**Protein content of rat lung measured by Zeno SWATH DIA (rows 1–451 of 2707)**

Fresh-frozen rat lung was digested into peptides and analysed by micro-flow liquid chromatography with data-independent acquisition (Zeno SWATH) on a ZenoTOF 7600. The same digest was injected repeatedly as part of a method comparison across rat organs, and proteins were quantified with DIA-NN.

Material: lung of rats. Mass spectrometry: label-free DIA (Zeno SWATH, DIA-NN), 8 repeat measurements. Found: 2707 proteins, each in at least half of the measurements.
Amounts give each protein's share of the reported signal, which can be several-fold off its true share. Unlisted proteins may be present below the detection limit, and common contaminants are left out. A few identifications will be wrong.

1. H4c2 (Histone H4) | 1.7%
2. Alb (Albumin) | 1.4%
3. Hbb (Hemoglobin subunit beta-1) | 1.2%
4. H2bc1 (Histone H2B type 1-A) | 1.2%
5. Vim (Vimentin) | 1.1%
6. Msn (Moesin) | 0.94%
7. Tpm4 (Tropomyosin alpha-4 chain) | 0.93%
8. Scgb1a1 (Uteroglobin) | 0.93%
9. Actb/Actg1 (Actin, cytoplasmic 1) | 0.81%
10. Myh9 (Myosin-9) | 0.73%
11. Q00715 (Histone H2B type 1) | 0.69%
12. H1-4 (Histone H1.4) | 0.64%
13. Ywhae (14-3-3 protein epsilon) | 0.59%
14. Tf (Serotransferrin) | 0.58%
15. Hba1 (Hemoglobin subunit alpha-1/2) | 0.57%
16. Lyz1 (Lysozyme C-1) | 0.57%
17. Prdx6 (Peroxiredoxin-6) | 0.56%
18. Myl6 (Myosin light polypeptide 6) | 0.53%
19. H2ac18 (Histone H2A type 2-A) | 0.51%
20. A1i3 (Alpha-1-inhibitor 3) | 0.49%
21. Tagln2 (Transgelin-2) | 0.49%
22. S100a6 (Protein S100-A6) | 0.47%
23. Cavin1 (Caveolae-associated protein 1) | 0.45%
24. Anxa5 (Annexin A5) | 0.44%
25. Dpysl2 (Dihydropyrimidinase-related protein 2) | 0.43%
26. Tubb4b (Tubulin beta-4B chain) | 0.42%
27. Calm1/Calm2/Calm3 (Calmodulin-1) | 0.42%
28. Tpm3 (Tropomyosin alpha-3 chain) | 0.4%
29. Ppia (Peptidyl-prolyl cis-trans isomerase A) | 0.4%
30. Tuba4a (Tubulin alpha-4A chain) | 0.4%
31. Cav1 (Caveolin-1) | 0.38%
32. Hsp90ab1 (Heat shock protein HSP 90-beta) | 0.38%
33. Gnai2 (Guanine nucleotide-binding protein G(i) subunit alpha-2) | 0.37%
34. Pfn1 (Profilin-1) | 0.36%
35. Lgals1 (Galectin-1) | 0.35%
36. Serpina1 (Alpha-1-antiproteinase) | 0.35%
37. Eef1a1 (Elongation factor 1-alpha 1) | 0.34%
38. Ager (Advanced glycosylation end product-specific receptor) | 0.33%
39. Myl9 (Myosin regulatory light polypeptide 9) | 0.33%
40. Tuba1c (Tubulin alpha-1C chain) | 0.33%
41. Anxa3 (Annexin A3) | 0.33%
42. Vat1 (Synaptic vesicle membrane protein VAT-1 homolog) | 0.32%
43. Hmgb1 (High mobility group protein B1) | 0.31%
44. Ywhaz (14-3-3 protein zeta/delta) | 0.31%
45. Cavin2 (Caveolae-associated protein 2) | 0.31%
46. Selenbp1 (Methanethiol oxidase) | 0.31%
47. Crip2 (Cysteine-rich protein 2) | 0.3%
48. Txn (Thioredoxin) | 0.3%
49. Aldh1a1 (Aldehyde dehydrogenase 1A1) | 0.3%
50. Gda (Guanine deaminase) | 0.3%
51. Akr1c15 (Aldo-keto reductase family 1 member C15) | 0.3%
52. Hspa8 (Heat shock cognate 71 kDa protein) | 0.29%
53. P11517 (Hemoglobin subunit beta-2) | 0.29%
54. H3-3b (Histone H3.3) | 0.29%
55. Tpm1 (Tropomyosin alpha-1 chain) | 0.29%
56. Actn4 (Alpha-actinin-4) | 0.29%
57. Hnrnpa2b1 (Heterogeneous nuclear ribonucleoproteins A2/B1) | 0.29%
58. H1-5 (Histone H1.5) | 0.29%
59. Anxa2 (Annexin A2) | 0.29%
60. Tagln (Transgelin) | 0.29%
61. Anxa6 (Annexin A6) | 0.28%
62. Ptms (Parathymosin) | 0.28%
63. Rap1b (Ras-related protein Rap-1b) | 0.28%
64. Serpina3l (Serine protease inhibitor A3L) | 0.28%
65. Arf5 (ADP-ribosylation factor 5) | 0.27%
66. Myh10 (Myosin-10) | 0.27%
67. Prdx1 (Peroxiredoxin-1) | 0.27%
68. Ehd2 (EH domain-containing protein 2) | 0.27%
69. Tubb5 (Tubulin beta-5 chain) | 0.25%
70. A1m (Alpha-1-macroglobulin) | 0.25%
71. Prdx2 (Peroxiredoxin-2) | 0.25%
72. Serpina3k (Serine protease inhibitor A3K) | 0.25%
73. Gsta3 (Glutathione S-transferase alpha-3) | 0.24%
74. Cfl1 (Cofilin-1) | 0.24%
75. Vcl (Vinculin) | 0.23%
76. Rac1 (Ras-related C3 botulinum toxin substrate 1) | 0.23%
77. Fhl1 (Four and a half LIM domains protein 1) | 0.22%
78. Anxa1 (Annexin A1) | 0.22%
79. S100a4 (Protein S100-A4) | 0.22%
80. Ldha (L-lactate dehydrogenase A chain) | 0.22%
81. Psme1 (Proteasome activator complex subunit 1) | 0.22%
82. Dync1h1 (Cytoplasmic dynein 1 heavy chain 1) | 0.22%
83. Hnrnpa3 (Heterogeneous nuclear ribonucleoprotein A3) | 0.22%
84. Eno1 (Alpha-enolase) | 0.22%
85. Sec14l3 (SEC14-like protein 3) | 0.22%
86. Lmna (Prelamin-A/C) | 0.22%
87. Pnp (Purine nucleoside phosphorylase) | 0.21%
88. Fbln5 (Fibulin-5) | 0.21%
89. Dpep1 (Dipeptidase 1) | 0.21%
90. Rhoa (Transforming protein RhoA) | 0.21%
91. Krt19 (Keratin, type I cytoskeletal 19) | 0.21%
92. Ca2 (Carbonic anhydrase 2) | 0.21%
93. Csrp1 (Cysteine and glycine-rich protein 1) | 0.2%
94. Hspb1 (Heat shock protein beta-1) | 0.2%
95. Dstn (Destrin) | 0.2%
96. Gdi2 (Rab GDP dissociation inhibitor beta) | 0.2%
97. Ces1d (Carboxylesterase 1D) | 0.19%
98. Rab1A (Ras-related protein Rab-1A) | 0.19%
99. Gstm2 (Glutathione S-transferase Mu 2) | 0.19%
100. Rps27a (Ubiquitin-ribosomal protein eS31 fusion protein) | 0.19%
101. H1-0 (Histone H1.0) | 0.19%
102. Ttr (Transthyretin) | 0.19%
103. Sptan1 (Spectrin alpha chain, non-erythrocytic 1) | 0.19%
104. C3 (Complement C3) | 0.18%
105. Serpinh1 (Serpin H1) | 0.18%
106. Prdx4 (Peroxiredoxin-4) | 0.18%
107. Hnrnpk (Heterogeneous nuclear ribonucleoprotein K) | 0.18%
108. Ca1 (Carbonic anhydrase 1) | 0.18%
109. Pkm (Pyruvate kinase PKM) | 0.17%
110. S100a11 (Protein S100-A11) | 0.17%
111. Aldh2 (Aldehyde dehydrogenase, mitochondrial) | 0.17%
112. Krt8 (Keratin, type II cytoskeletal 8) | 0.17%
113. Col1a1 (Collagen alpha-1(I) chain) | 0.17%
114. Bcam (Basal cell adhesion molecule) | 0.17%
115. Itgb1 (Integrin beta-1) | 0.17%
116. Crip1 (Cysteine-rich protein 1) | 0.17%
117. Rlc-a (Myosin regulatory light chain RLC-A) | 0.17%
118. Rplp2 (Large ribosomal subunit protein P2) | 0.17%
119. Calr (Calreticulin) | 0.17%
120. Ran (GTP-binding nuclear protein Ran) | 0.16%
121. Hsp90b1 (Endoplasmin) | 0.16%
122. Hpx (Hemopexin) | 0.16%
123. Eef2 (Elongation factor 2) | 0.16%
124. Apoa1 (Apolipoprotein A-I) | 0.16%
125. Pdia3 (Protein disulfide-isomerase A3) | 0.16%
126. Clic5 (Chloride intracellular channel protein 5) | 0.16%
127. Wdr1 (WD repeat-containing protein 1) | 0.16%
128. Ywhaq (14-3-3 protein theta) | 0.16%
129. Vdac2 (Non-selective voltage-gated ion channel VDAC2) | 0.16%
130. Ckb (Creatine kinase B-type) | 0.16%
131. Sod1 (Superoxide dismutase [Cu-Zn]) | 0.16%
132. Fasn (Fatty acid synthase) | 0.16%
133. S100a9 (Protein S100-A9) | 0.16%
134. Pgk1 (Phosphoglycerate kinase 1) | 0.16%
135. Myo1c (Unconventional myosin-Ic) | 0.16%
136. Pls3 (Plastin-3) | 0.15%
137. Icam1 (Intercellular adhesion molecule 1) | 0.15%
138. Plec (Plectin) | 0.15%
139. Rpl6 (Large ribosomal subunit protein eL6) | 0.15%
140. Lpp (Lipoma-preferred partner homolog) | 0.15%
141. Diaph1 (Protein diaphanous homolog 1) | 0.15%
142. Cd59 (CD59 glycoprotein) | 0.15%
143. Lamb2 (Laminin subunit beta-2) | 0.15%
144. Actn1 (Alpha-actinin-1) | 0.15%
145. Gsn (Gelsolin) | 0.15%
146. Mug1 (Murinoglobulin-1) | 0.15%
147. Park7 (Parkinson disease protein 7 homolog) | 0.15%
148. Arhgdia (Rho GDP-dissociation inhibitor 1) | 0.15%
149. Nme2 (Nucleoside diphosphate kinase B) | 0.15%
150. Rab6a (Ras-related protein Rab-6A) | 0.15%
151. Hnrnpu (Heterogeneous nuclear ribonucleoprotein U) | 0.15%
152. Gstp1 (Glutathione S-transferase P) | 0.15%
153. H2az1 (Histone H2A.Z) | 0.15%
154. Tkt (Transketolase) | 0.15%
155. Trmt10c (tRNA methyltransferase 10 homolog C) | 0.14%
156. Gsta4 (Glutathione S-transferase alpha-4) | 0.14%
157. Anxa4 (Annexin A4) | 0.14%
158. Cdc42 (Cell division control protein 42 homolog) | 0.14%
159. Atp5f1b (ATP synthase F(1) complex catalytic subunit beta, mitochondrial) | 0.14%
160. Krt18 (Keratin, type I cytoskeletal 18) | 0.14%
161. Eif5a (Eukaryotic translation initiation factor 5A-1) | 0.14%
162. Cltc (Clathrin heavy chain 1) | 0.14%
163. Mif (Macrophage migration inhibitory factor) | 0.14%
164. Taldo1 (Transaldolase) | 0.14%
165. Sptbn2 (Spectrin beta chain, non-erythrocytic 2) | 0.14%
166. Mdh1 (Malate dehydrogenase, cytoplasmic) | 0.13%
167. Nexn (Nexilin) | 0.13%
168. P4hb (Protein disulfide-isomerase) | 0.13%
169. Eif4a2 (Eukaryotic initiation factor 4A-II) | 0.13%
170. Cap1 (Adenylyl cyclase-associated protein 1) | 0.13%
171. Mdh2 (Malate dehydrogenase, mitochondrial) | 0.13%
172. Nono (Non-POU domain-containing octamer-binding protein) | 0.13%
173. Apoe (Apolipoprotein E) | 0.13%
174. Rab11b (Ras-related protein Rab-11B) | 0.13%
175. Tubb2a (Tubulin beta-2A chain) | 0.13%
176. Macroh2a1 (Core histone macro-H2A.1) | 0.13%
177. Rps26 (Small ribosomal subunit protein eS26) | 0.13%
178. Cd47 (Leukocyte surface antigen CD47) | 0.12%
179. Ppib (Peptidyl-prolyl cis-trans isomerase B) | 0.12%
180. Aldoa (Fructose-bisphosphate aldolase A) | 0.12%
181. Gnb2 (Guanine nucleotide-binding protein G(I)/G(S)/G(T) subunit beta-2) | 0.12%
182. Prorp (Mitochondrial ribonuclease P catalytic subunit) | 0.12%, detected in 7 of 8
183. Ezr (Ezrin) | 0.12%
184. Hspa5 (Endoplasmic reticulum chaperone BiP) | 0.12%
185. Hsp90aa1 (Heat shock protein HSP 90-alpha) | 0.12%
186. Rpl35a (Large ribosomal subunit protein eL33) | 0.12%
187. Ywhab (14-3-3 protein beta/alpha) | 0.12%
188. Fetub (Fetuin-B) | 0.12%
189. Septin11 (Septin-11) | 0.12%
190. Fgb (Fibrinogen beta chain) | 0.12%
191. Fkbp1a (Peptidyl-prolyl cis-trans isomerase FKBP1A) | 0.12%
192. Hspe1 (10 kDa heat shock protein, mitochondrial) | 0.12%
193. Ehd1 (EH domain-containing protein 1) | 0.12%
194. Atp5f1a (ATP synthase F(1) complex subunit alpha, mitochondrial) | 0.12%
195. Aprt (Adenine phosphoribosyltransferase) | 0.11%
196. Hint1 (Adenosine 5'-monophosphoramidase HINT1) | 0.11%
197. Tppp3 (Tubulin polymerization-promoting protein family member 3) | 0.11%
198. Rps6 (Small ribosomal subunit protein eS6) | 0.11%
199. Hmgb2 (High mobility group protein B2) | 0.11%
200. Septin7 (Septin-7) | 0.11%
201. Rps25 (Small ribosomal subunit protein eS25) | 0.11%
202. Ace (Angiotensin-converting enzyme) | 0.11%
203. Rpl26 (Large ribosomal subunit protein uL24) | 0.11%
204. S100a8 (Protein S100-A8) | 0.11%
205. Rps13 (Small ribosomal subunit protein uS15) | 0.11%
206. Idh2 (Isocitrate dehydrogenase [NADP], mitochondrial) | 0.11%
207. Slc25a5 (ADP/ATP translocase 2) | 0.11%
208. Cd9 (CD9 antigen) | 0.11%
209. Cdk16 (Cyclin-dependent kinase 16) | 0.11%
210. Ube2n (Ubiquitin-conjugating enzyme E2 N) | 0.11%
211. Myh11 (Myosin-11) | 0.11%
212. Cyb5r3 (NADH-cytochrome b5 reductase 3) | 0.11%
213. Rab5a (Ras-related protein Rab-5A) | 0.11%
214. Sftpb (Pulmonary surfactant-associated protein B) | 0.11%
215. Fn1 (Fibronectin) | 0.1%
216. Ahsg (Alpha-2-HS-glycoprotein) | 0.1%
217. Gapdh (Glyceraldehyde-3-phosphate dehydrogenase) | 0.1%
218. Rab7a (Ras-related protein Rab-7a) | 0.1%
219. Fga (Fibrinogen alpha chain) | 0.1%
220. Bgn (Biglycan) | 0.1%
221. Fgg (Fibrinogen gamma chain) | 0.1%
222. Gnb1 (Guanine nucleotide-binding protein G(I)/G(S)/G(T) subunit beta-1) | 0.1%
223. Hnrnpa1 (Heterogeneous nuclear ribonucleoprotein A1) | 0.1%
224. Canx (Calnexin) | 0.1%
225. Rps15a (Small ribosomal subunit protein uS8) | 0.1%
226. Cd48 (CD48 antigen) | 0.1%
227. Lum (Lumican) | 0.099%
228. Capza2 (F-actin-capping protein subunit alpha-2) | 0.098%
229. Clic4 (Chloride intracellular channel protein 4) | 0.098%
230. Krt7 (Keratin, type II cytoskeletal 7) | 0.098%
231. Actg2 (Actin, gamma-enteric smooth muscle) | 0.097%
232. Capn2 (Calpain-2 catalytic subunit) | 0.097%
233. Rpsa (Small ribosomal subunit protein uS2) | 0.097%
234. Flnc (Filamin-C) | 0.097%
235. Actr2 (Actin-related protein 2) | 0.096%
236. Fabp5 (Fatty acid-binding protein 5) | 0.096%
237. Rbp1 (Retinol-binding protein 1) | 0.096%
238. Glud1 (Glutamate dehydrogenase 1, mitochondrial) | 0.096%
239. Akr1b1 (Aldo-keto reductase family 1 member B1) | 0.095%
240. Rpl4 (Large ribosomal subunit protein uL4) | 0.095%
241. Akap2 (A-kinase anchor protein 2) | 0.095%
242. Vcp (Transitional endoplasmic reticulum ATPase) | 0.094%
243. Mt-co2 (Cytochrome c oxidase subunit 2) | 0.094%
244. Rad50 (DNA repair protein RAD50) | 0.094%
245. Gstt2 (Glutathione S-transferase theta-2) | 0.094%
246. Rpl5 (Large ribosomal subunit protein uL18) | 0.094%
247. Gulo (L-gulonolactone oxidase) | 0.093%, detected in 6 of 8
248. Rps8 (Small ribosomal subunit protein eS8) | 0.093%
249. Anp32a (Acidic leucine-rich nuclear phosphoprotein 32 family member A) | 0.092%
250. Slc4a1 (Band 3 anion transport protein) | 0.092%
251. Nid1 (Nidogen-1) | 0.092%
252. Ahcy (Adenosylhomocysteinase) | 0.092%
253. Rpl18 (Large ribosomal subunit protein eL18) | 0.092%
254. Tmem109 (Voltage-gated monoatomic cation channel TMEM109) | 0.092%
255. Rps3 (Small ribosomal subunit protein uS3) | 0.092%
256. Lmnb1 (Lamin-B1) | 0.092%
257. Psme2 (Proteasome activator complex subunit 2) | 0.092%
258. Xpnpep2 (Xaa-Pro aminopeptidase 2) | 0.091%
259. Vdac1 (Non-selective voltage-gated ion channel VDAC1) | 0.091%
260. Hnrnph2 (Heterogeneous nuclear ribonucleoprotein H2) | 0.09%
261. Rpl13a (Large ribosomal subunit protein uL13) | 0.09%
262. Lasp1 (LIM and SH3 domain protein 1) | 0.089%
263. Rps16 (Small ribosomal subunit protein uS9) | 0.089%
264. Cotl1 (Coactosin-like protein) | 0.089%
265. Slc25a4 (ADP/ATP translocase 1) | 0.088%
266. Rpl35 (Large ribosomal subunit protein uL29) | 0.088%
267. Arpc2 (Actin-related protein 2/3 complex subunit 2) | 0.088%
268. Ddx39b (Spliceosome RNA helicase Ddx39b) | 0.088%
269. RT1-Aw2 (Class I histocompatibility antigen, Non-RT1.A alpha-1 chain) | 0.087%
270. Dpp4 (Dipeptidyl peptidase 4) | 0.086%
271. Psmd10 (26S proteasome non-ATPase regulatory subunit 10) | 0.085%
272. Clic1 (Chloride intracellular channel protein 1) | 0.084%
273. Ncl (Nucleolin) | 0.084%
274. Rps9 (Small ribosomal subunit protein uS4) | 0.084%
275. Ilk (Scaffold protein ILK) | 0.084%
276. Prdx5 (Peroxiredoxin-5, mitochondrial) | 0.084%
277. Rpl23a (Large ribosomal subunit protein uL23) | 0.084%
278. Erp29 (Endoplasmic reticulum resident protein 29) | 0.083%
279. Podxl (Podocalyxin) | 0.083%
280. Uba1 (Ubiquitin-like modifier-activating enzyme 1) | 0.082%
281. Pgd (6-phosphogluconate dehydrogenase, decarboxylating) | 0.082%
282. Rpl7a (Large ribosomal subunit protein eL8) | 0.082%
283. Rpl34 (Large ribosomal subunit protein eL34) | 0.082%
284. Rpl9 (Large ribosomal subunit protein uL6) | 0.082%
285. Rpl12 (Large ribosomal subunit protein uL11) | 0.081%
286. Dlat (Dihydrolipoyllysine-residue acetyltransferase component of pyruvate dehydrogenase complex, mitochondrial) | 0.08%
287. Des (Desmin) | 0.08%
288. Cyb5a (Cytochrome b5) | 0.079%
289. Ldhb (L-lactate dehydrogenase B chain) | 0.079%
290. Rps19 (Small ribosomal subunit protein eS19) | 0.079%
291. Rpl10a (Large ribosomal subunit protein uL1) | 0.079%
292. Cat (Catalase) | 0.079%
293. Crp (C-reactive protein) | 0.079%
294. Ctsd (Cathepsin D) | 0.078%
295. Hnrnpd (Heterogeneous nuclear ribonucleoprotein D0) | 0.077%
296. Sftpa1 (Pulmonary surfactant-associated protein A) | 0.077%
297. Hnrnpc (Heterogeneous nuclear ribonucleoprotein C) | 0.077%
298. Rps3a (Small ribosomal subunit protein eS1) | 0.077%
299. Rpl8 (Large ribosomal subunit protein uL2) | 0.077%
300. Capzb (F-actin-capping protein subunit beta) | 0.077%
301. Pgrmc1 (Membrane-associated progesterone receptor component 1) | 0.077%
302. Srsf2 (Serine/arginine-rich splicing factor 2) | 0.076%
303. Rack1 (Small ribosomal subunit protein RACK1) | 0.076%
304. Dbi (Acyl-CoA-binding protein) | 0.076%
305. Lyn (Tyrosine-protein kinase Lyn) | 0.076%
306. Rpl13 (Large ribosomal subunit protein eL13) | 0.075%
307. Rpl10 (Large ribosomal subunit protein uL16) | 0.075%
308. Ptges3 (Prostaglandin E synthase 3) | 0.074%
309. Tpi1 (Triosephosphate isomerase) | 0.074%
310. Rpl14 (Large ribosomal subunit protein eL14) | 0.074%
311. Rps2 (Small ribosomal subunit protein uS5) | 0.074%
312. Coro1b (Coronin-1B) | 0.074%
313. Prx (Periaxin) | 0.074%
314. Rala (Ras-related protein Ral-A) | 0.074%
315. Cnn3 (Calponin-3) | 0.073%
316. Capns1 (Calpain small subunit 1) | 0.073%
317. Cdk5rap3 (CDK5 regulatory subunit-associated protein 3) | 0.073%
318. Rps12 (Small ribosomal subunit protein eS12) | 0.073%
319. Slc29a1 (Equilibrative nucleoside transporter 1) | 0.072%
320. Pebp1 (Phosphatidylethanolamine-binding protein 1) | 0.072%
321. Tpm2 (Tropomyosin beta chain) | 0.072%
322. Rpl24 (Large ribosomal subunit protein eL24) | 0.072%
323. Cp (Ceruloplasmin) | 0.071%
324. Aoc3 (Amine oxidase [copper-containing] 3) | 0.071%
325. Hnrnpf (Heterogeneous nuclear ribonucleoprotein F) | 0.071%
326. Slc25a3 (Solute carrier family 25 member 3) | 0.07%
327. Rps20 (Small ribosomal subunit protein uS10) | 0.07%
328. Gpi (Glucose-6-phosphate isomerase) | 0.07%
329. Srsf5 (Serine/arginine-rich splicing factor 5) | 0.07%
330. Rps28 (Small ribosomal subunit protein eS28) | 0.069%
331. Hspd1 (60 kDa heat shock protein, mitochondrial) | 0.069%
332. Hspa1a/Hspa1b (Heat shock 70 kDa protein 1A) | 0.068%
333. Ptbp1 (Polypyrimidine tract-binding protein 1) | 0.068%
334. Acly (ATP-citrate synthase) | 0.068%
335. Cstb (Cystatin-B) | 0.068%
336. Rps18 (Small ribosomal subunit protein uS13) | 0.068%
337. Hp (Haptoglobin) | 0.068%
338. Calu (Calumenin) | 0.068%
339. Fau (Small ribosomal subunit protein eS30) | 0.068%
340. Ca4 (Carbonic anhydrase 4) | 0.067%
341. Rras (Ras-related protein R-Ras) | 0.067%
342. Map4 (Microtubule-associated protein 4) | 0.067%
343. Rps21 (Small ribosomal subunit protein eS21) | 0.067%
344. Septin2 (Septin-2) | 0.067%
345. Rps4x (Small ribosomal subunit protein eS4) | 0.066%
346. Phb1 (Prohibitin 1) | 0.066%
347. Mcam (Cell surface glycoprotein MUC18) | 0.065%
348. Atp1a1 (Sodium/potassium-transporting ATPase subunit alpha-1) | 0.065%
349. Rab15 (Ras-related protein Rab-15) | 0.065%, detected in 4 of 8
350. Hpcal1 (Hippocalcin-like protein 1) | 0.064%
351. Psma7 (Proteasome subunit alpha type-7) | 0.064%
352. Rpl38 (Large ribosomal subunit protein eL38) | 0.064%
353. Glo1 (Lactoylglutathione lyase) | 0.064%
354. Rtn4 (Reticulon-4) | 0.064%
355. Rpl11 (Large ribosomal subunit protein uL5) | 0.064%
356. Eef1d (Elongation factor 1-delta) | 0.063%
357. Prelp (Prolargin) | 0.063%
358. Cox4i1 (Cytochrome c oxidase subunit 4 isoform 1, mitochondrial) | 0.063%
359. Gpx1 (Glutathione peroxidase 1) | 0.063%
360. Adk (Adenosine kinase) | 0.062%
361. Apoa4 (Apolipoprotein A-IV) | 0.062%
362. Nherf2 (Na(+)/H(+) exchange regulatory cofactor NHE-RF2) | 0.062%
363. Actr3 (Actin-related protein 3) | 0.062%
364. Banf1 (Barrier-to-autointegration factor) | 0.061%
365. Rap1a (Ras-related protein Rap-1A) | 0.061%
366. Psma1 (Proteasome subunit alpha type-1) | 0.06%
367. Rpl17 (Large ribosomal subunit protein uL22) | 0.06%
368. Mtpn (Myotrophin) | 0.059%
369. Plvap (Plasmalemma vesicle-associated protein) | 0.059%
370. Cct2 (T-complex protein 1 subunit beta) | 0.059%
371. Macf1 (Microtubule-actin cross-linking factor 1) | 0.059%
372. Etfa (Electron transfer flavoprotein subunit alpha, mitochondrial) | 0.059%
373. Scp2 (Sterol carrier protein 2) | 0.059%
374. Arpc5 (Actin-related protein 2/3 complex subunit 5) | 0.059%
375. B2m (Beta-2-microglobulin) | 0.059%
376. Rplp0 (Large ribosomal subunit protein uL10) | 0.059%
377. Hnrnpm (Heterogeneous nuclear ribonucleoprotein M) | 0.059%
378. Col1a2 (Collagen alpha-2(I) chain) | 0.058%
379. Cndp2 (Cytosolic non-specific dipeptidase) | 0.058%
380. Rpl23 (Large ribosomal subunit protein uL14) | 0.058%
381. Nid2 (Nidogen-2) | 0.058%
382. Akr1a1 (Aldo-keto reductase family 1 member A1) | 0.057%
383. Cnn1 (Calponin-1) | 0.057%
384. Rpl7 (Large ribosomal subunit protein uL30) | 0.057%
385. Gpx3 (Glutathione peroxidase 3) | 0.057%
386. Rpl15 (Large ribosomal subunit protein eL15) | 0.057%
387. Lman1 (Protein ERGIC-53) | 0.057%
388. Rpl27 (Large ribosomal subunit protein eL27) | 0.057%
389. Cs (Citrate synthase, mitochondrial) | 0.057%
390. Ywhag (14-3-3 protein gamma) | 0.057%
391. Cct3 (T-complex protein 1 subunit gamma) | 0.057%
392. Igh-1a (Ig gamma-2B chain C region) | 0.056%
393. Ube2v2 (Ubiquitin-conjugating enzyme E2 variant 2) | 0.056%
394. Tpt1 (Translationally-controlled tumor protein) | 0.056%
395. Cyp2b1 (Cytochrome P450 2B1) | 0.056%
396. Set (Protein SET) | 0.056%
397. Ces1c (Carboxylesterase 1C) | 0.056%
398. H1-1 (Histone H1.1) | 0.056%
399. Pdia6 (Protein disulfide-isomerase A6) | 0.055%
400. Spg7 (Mitochondrial inner membrane m-AAA protease component paraplegin) | 0.055%
401. Hnrnph1 (Heterogeneous nuclear ribonucleoprotein H) | 0.054%
402. Ccdc51 (Mitochondrial potassium channel) | 0.054%
403. Rpl22 (Large ribosomal subunit protein eL22) | 0.054%
404. Mvp (Major vault protein) | 0.054%
405. Syncrip (Heterogeneous nuclear ribonucleoprotein Q) | 0.054%
406. Atp5po (ATP synthase peripheral stalk subunit OSCP, mitochondrial) | 0.054%
407. Cttn (Src substrate cortactin) | 0.054%
408. Hsd11b1 (11-beta-hydroxysteroid dehydrogenase 1) | 0.054%
409. Gc (Vitamin D-binding protein) | 0.053%
410. Prkaca (cAMP-dependent protein kinase catalytic subunit alpha) | 0.053%
411. Ap2m1 (AP-2 complex subunit mu) | 0.053%
412. Atp5mf (ATP synthase F(0) complex subunit f, mitochondrial) | 0.052%
413. Parva (Alpha-parvin) | 0.052%
414. Ap2b1 (AP-2 complex subunit beta) | 0.052%
415. Mapk3 (Mitogen-activated protein kinase 3) | 0.052%
416. Rpl27a (Large ribosomal subunit protein uL15) | 0.052%
417. Hnrnpdl (Heterogeneous nuclear ribonucleoprotein D-like) | 0.052%
418. Coro1a (Coronin-1A) | 0.051%
419. S100a10 (Protein S100-A10) | 0.051%
420. Dlst (Dihydrolipoyllysine-residue succinyltransferase component of 2-oxoglutarate dehydrogenase complex, mitochondrial) | 0.051%
421. Aco2 (Aconitate hydratase, mitochondrial) | 0.051%
422. Reep5 (Receptor expression-enhancing protein 5) | 0.051%
423. Cd36 (Platelet glycoprotein 4) | 0.05%
424. Rps7 (Small ribosomal subunit protein eS7) | 0.05%
425. Aqp1 (Aquaporin-1) | 0.05%
426. Rps11 (Small ribosomal subunit protein uS17) | 0.05%
427. Itga1 (Integrin alpha-1) | 0.05%
428. Jup (Junction plakoglobin) | 0.05%
429. Cox6c2 (Cytochrome c oxidase subunit 6C-2) | 0.05%
430. Xdh (Xanthine dehydrogenase/oxidase) | 0.05%
431. Cct4 (T-complex protein 1 subunit delta) | 0.05%
432. Nras (GTPase NRas) | 0.049%
433. Ywhah (14-3-3 protein eta) | 0.049%
434. Dctn2 (Dynactin subunit 2) | 0.049%
435. Rpl31 (Large ribosomal subunit protein eL31) | 0.049%
436. Sparc (SPARC) | 0.049%
437. Hadhb (Trifunctional enzyme subunit beta, mitochondrial) | 0.049%
438. Atox1 (Copper transport protein ATOX1) | 0.049%
439. Myo1b (Unconventional myosin-Ib) | 0.048%
440. Clta (Clathrin light chain A) | 0.048%
441. Ssr1 (Translocon-associated protein subunit alpha) | 0.048%
442. Ap2a2 (AP-2 complex subunit alpha-2) | 0.048%
443. Dnm2 (Dynamin-2) | 0.047%
444. Anxa8 (Annexin A8) | 0.047%
445. Rpl19 (Large ribosomal subunit protein eL19) | 0.047%
446. Got2 (Aspartate aminotransferase, mitochondrial) | 0.047%
447. Rps27 (Small ribosomal subunit protein eS27) | 0.047%
448. Trap1 (Heat shock protein 75 kDa, mitochondrial) | 0.047%
449. Pf4 (Platelet factor 4) | 0.047%
450. Gnaq (Guanine nucleotide-binding protein G(q) subunit alpha) | 0.047%
451. Arf2 (ADP-ribosylation factor 2) | 0.046%

Uteroglobin (secreted by airway club cells) and RAGE (a marker of type I alveolar cells) are among the top proteins, together with caveolin-1 and cavins typical of the thin alveolar and endothelial membranes. Lung holds much blood, so albumin, hemoglobin, transferrin and serum protease inhibitors rank high, and histones are abundant in this cell-dense tissue.